## PDCD2 domain-containing protein, putative (PF3D7_0716200) in Plasmodium falciparum

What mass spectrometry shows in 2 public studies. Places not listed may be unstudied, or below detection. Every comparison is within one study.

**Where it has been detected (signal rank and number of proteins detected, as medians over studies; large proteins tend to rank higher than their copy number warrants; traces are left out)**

- cultured cells: no. 2000 of 3500 (1 study)
- gametocytes: no. 2800 of 4300 (1 study)

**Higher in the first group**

- DPL deletion vs wild type, day 6 [Plasmodium falciparum IGP2 gametocytes in cultured human red blood cells]: 1.5x (n=4)
- DPL deletion vs wild type, day 9 [Plasmodium falciparum IGP2 gametocytes in cultured human red blood cells]: 1.6x (n=4)